# dxs (1-deoxy-D-xylulose-5-phosphate synthase) in Bacteroides thetaiotaomicron

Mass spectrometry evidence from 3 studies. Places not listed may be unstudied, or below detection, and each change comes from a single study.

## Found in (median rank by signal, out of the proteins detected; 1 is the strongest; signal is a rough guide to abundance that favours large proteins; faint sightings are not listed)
cultured cells (Bacteroides thetaiotaomicron with Agathobacter rectalis) | no. 1200 of 2000 (1 study)
cultured cells | no. 1300 of 2100 (2 studies, 1100 to 1400)

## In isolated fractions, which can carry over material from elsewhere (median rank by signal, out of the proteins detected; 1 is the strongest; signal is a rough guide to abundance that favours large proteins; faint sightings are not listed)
cultured cells, membranes | no. 840 of 3200 (1 study)